## Ruegeria strain MC10-B4 proteome after exposure to Acropora pruinosa coral tissue extract

Ruegeria strain MC10-B4 belongs to a coral-associated lineage with genomic signs of early host dependency, and it persistently colonizes coral tissue. To see how it responds to host-derived metabolites, exponential-phase cultures were given macerated tissue extract from the coral Acropora pruinosa for 4 hours. The control received autoclaved, filtered seawater for the same time.

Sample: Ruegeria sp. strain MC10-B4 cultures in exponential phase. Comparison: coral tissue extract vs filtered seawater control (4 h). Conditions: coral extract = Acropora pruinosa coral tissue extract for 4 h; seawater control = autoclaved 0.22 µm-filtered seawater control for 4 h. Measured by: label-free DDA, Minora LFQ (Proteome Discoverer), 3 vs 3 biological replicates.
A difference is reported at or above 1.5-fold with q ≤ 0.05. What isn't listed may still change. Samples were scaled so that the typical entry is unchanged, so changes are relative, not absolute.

Of 2861 proteins compared, 19 were higher and 7 lower in “coral extract” than in “seawater control”.

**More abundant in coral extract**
B4_01104 (hypothetical protein): 14x; B4_04655 (Small heat shock protein IbpA): 7.3x; B4_01737 (D-erythritol 1-phosphate dehydrogenase): 6.3x; B4_00931 (Glucose-1-phosphate cytidylyltransferase): 5.6x; B4_05385 (Carnitine monooxygenase oxygenase subunit): 4.3x; B4_04625 (hypothetical protein): 3.5x; B4_02759 (Phosphogluconate dehydratase): 3.2x; B4_04582 (hypothetical protein): 3.1x; A5_00155 (Lysine 6-dehydrogenase): 3.1x; B4_01686 (4-hydroxyphenylpyruvate dioxygenase): 3x; B4_04744 (Phenylalanine-4-hydroxylase): 2.9x; BG7_01119 (Glucose-6-phosphate 1-dehydrogenase): 2.7x; A5_03322 (Glucose-6-phosphate 1-dehydrogenase): 2.6x; B4_01819 (Peroxiredoxin): 2.5x; B4_01992 (Manganese-binding lipoprotein MntA): 2.5x; B4_01969 (Cell cycle response regulator CtrA): 2.5x; B4_02966 (Phosphate-import ATP-binding protein PhnC): 2.3x; B4_05382 (Ribonucleoside-diphosphate reductase subunit beta nrdF2): 2.1x; B4_01886 (Glyceraldehyde-3-phosphate dehydrogenase): 1.6x.

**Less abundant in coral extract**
B4_01990 (hypothetical protein): 7x; B4_03450 (hypothetical protein): 6.4x; B4_00247 (Respiratory nitrate reductase 1 alpha chain): 4.2x; B4_00736 (5,10-methylenetetrahydrofolate reductase): 3.6x; B4_04272 (hypothetical protein): 2.4x; B4_01945 (Methanethiol oxidase): 2.4x; B4_01836 (Carbon monoxide dehydrogenase large chain): 1.8x.

Stress and oxidant-defence proteins rise, including the small heat shock protein IbpA, a peroxiredoxin and the manganese-binding lipoprotein MntA. Glucose-6-phosphate dehydrogenase and phosphogluconate dehydratase also rise, as do phenylalanine-4-hydroxylase and 4-hydroxyphenylpyruvate dioxygenase of aromatic amino acid breakdown. Respiratory nitrate reductase falls, as do methanethiol oxidase and carbon monoxide dehydrogenase.